LRP1 LDL receptor related protein 1, Callithrix jacchus [U3CVC5]

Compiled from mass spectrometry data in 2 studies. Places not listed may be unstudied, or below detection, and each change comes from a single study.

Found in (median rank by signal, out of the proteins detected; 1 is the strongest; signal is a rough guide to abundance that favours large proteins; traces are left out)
- testicular peritubular cells — no. 75 of 2200 (1 study)
- testis — no. 1100 of 2500 (1 study)

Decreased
- bleomycin (25 µg/ml, 24 h, analysed after 10 days) vs DMSO vehicle — immortalized marmoset testicular peritubular cells (iMKTPC) in culture — 2.2× (n=4)